**Homo sapiens Protocadherin-12 (PCDH12) [Q9NPG4]**

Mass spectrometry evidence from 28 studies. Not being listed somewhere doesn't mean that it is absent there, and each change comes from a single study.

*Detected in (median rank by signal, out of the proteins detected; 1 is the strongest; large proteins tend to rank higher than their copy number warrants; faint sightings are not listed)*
- blood serum [no. 260 of 450 (1 study)]
- blood plasma [no. 420 of 840 (3 studies, 230 to 590)]
- urine [no. 740 of 2100 (6 studies, 320 to 1200)]
- cardiac endothelial cells [no. 1800 of 8400 (1 study)]
- blood outgrowth endothelial cells [no. 2100 of 8300 (1 study)]
- lung endothelial cells [no. 2200 of 8500 (1 study)]
- kidney endothelial cells [no. 2700 of 8500 (1 study)]
- HUVEC [no. 3200 of 8500 (1 study)]
- liver endothelial cells [no. 3300 of 8400 (1 study)]
- endothelial cells [no. 2500 of 4300 (1 study)]
- brain endothelial cells [no. 3500 of 8500 (1 study)]
- CD4+CCR6+ T cells [no. 3000 of 5000 (1 study)]
- aortic endothelial cells [no. 4100 of 8600 (1 study)]
- dermal microvascular endothelial cells [no. 4400 of 6500 (1 study)]
- endothelial colony forming cells [no. 5100 of 8300 (1 study)]

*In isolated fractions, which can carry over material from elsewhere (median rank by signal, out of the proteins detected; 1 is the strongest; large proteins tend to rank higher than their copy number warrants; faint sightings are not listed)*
- blood serum, depleted of abundant proteins [no. 240 of 1100 (1 study)]
- blood plasma, depleted of abundant proteins [no. 340 of 2000 (2 studies, 280 to 410)]
- urine, extracellular vesicles [no. 370 of 1700 (3 studies, 86 to 440)]

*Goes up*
- hydrogen peroxide (2 h, lysed 24 h later) vs untreated — proliferative early-passage human IMR90 lung fibroblasts — 2.8x (n=3)
- miR-143 mimic vs scrambled control miRNA — primary human retinal endothelial cells — 5.7x (n=4)
- laminar shear stress vs static — human umbilical vein endothelial cells (HUVEC) cultured under flow or static conditions — 5.3x (n=4)
- laminar vs oscillatory shear stress — human umbilical vein endothelial cells (HUVEC) cultured under flow or static conditions — 3.4x (n=4)

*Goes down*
- adrenocortical tumour vs normal adrenal tissue — adrenal gland tissue from children — 2x (n=32)
- 1% O2 vs 20% O2 for 7 days — primary human coronary artery endothelial cells cultured for 7 days — quantified only in 20% O2 (n=5)
- Inflachromene (5 days) vs untreated — proliferative early-passage human IMR90 lung fibroblasts — 9.4x (n=3)
- palbociclib (7 days) vs DMSO — serum-free culture medium of human MDA-MB-231 breast cancer cells — 1.8x (n=3)
- CKD stage 3 vs healthy controls — urine of adult people — 7.7x (n=6)
- CKD stage 5 vs healthy controls — urine of adult people — 2.4x (n=6)

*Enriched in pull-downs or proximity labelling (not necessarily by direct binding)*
- nanoparticle set B enrichment vs no nanoparticles — human cerebrospinal fluid peptides in the flow-through of mixed-mode anion exchange glycopeptide enrichment — quantified only in Nanoparticle B (n=2)